== Rhodotorula toruloides RHTO_03657 Very-long-chain (3R)-3-hydroxyacyl-CoA dehydratase ==

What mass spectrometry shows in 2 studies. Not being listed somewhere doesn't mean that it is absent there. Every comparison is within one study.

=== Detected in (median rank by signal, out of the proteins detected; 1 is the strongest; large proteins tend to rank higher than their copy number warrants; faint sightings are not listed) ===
- cultured cells [rank 1200 of 2800 (1 study)]

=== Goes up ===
- Rhodotorula toruloides CBS 14 cells grown in batch bioreactor cultures under nitrogen limitation | xylose vs glucose as sole carbon source | 1.7× (n=3)

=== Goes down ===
- Rhodotorula toruloides cells grown on xylose in batch bioreactors | 168 h late stationary phase vs 48 h exponential phase | quantified only in Reference 48 h (n=3)